Caenorhabditis elegans mup-4 – Transmembrane matrix receptor MUP-4 [Q21281]

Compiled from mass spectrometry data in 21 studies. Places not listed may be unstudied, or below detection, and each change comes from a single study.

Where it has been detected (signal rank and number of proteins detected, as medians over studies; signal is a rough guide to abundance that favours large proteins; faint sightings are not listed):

young adult: no. 690 of 4900 (3 studies, 340 to 910)
whole organism: no. 960 of 3800 (5 studies, 160 to 2900)
adult worm: no. 860 of 1900 (1 study)
whole body: no. 1600 of 5200 (4 studies, 1100 to 2900)
gravid adult: no. 1300 of 3400 (1 study)
whole animal: no. 1600 of 4700 (4 studies, 750 to 2100)
L4 larva: no. 2500 of 6000 (1 study)

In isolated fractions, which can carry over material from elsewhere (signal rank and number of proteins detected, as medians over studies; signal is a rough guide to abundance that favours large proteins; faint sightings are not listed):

larva, soluble fraction: no. 220 of 790 (1 study)
whole animal, insoluble fraction: no. 760 of 3900 (1 study)

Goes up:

adult day 10 vs adult day 1, in single whole adult Caenorhabditis elegans worms: 2.9x (n=10)
adult day 5 vs adult day 1, in single whole adult Caenorhabditis elegans worms: 2.1x (n=11)
day 6 vs day 0, wild type, in insoluble protein aggregates from Caenorhabditis elegans: 4.7x (n=3)
adult day 12 vs adult day 2, both control RNAi, in whole adult Caenorhabditis elegans worms fed E. coli HT115: 1.8x (n=5)
200 µg/mL silica nanoparticles vs water mock control, in whole 4-day-old adult Caenorhabditis elegans EG1285 unc-47p::GFP GABAergic reporter worms: 1.6x (n=6)

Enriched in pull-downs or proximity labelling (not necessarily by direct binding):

anti-Lys48-linked polyubiquitin IP vs anti-FLAG control IP, in immunoprecipitates from wild-type Caenorhabditis elegans at day 5 of adulthood: 43x (n=3)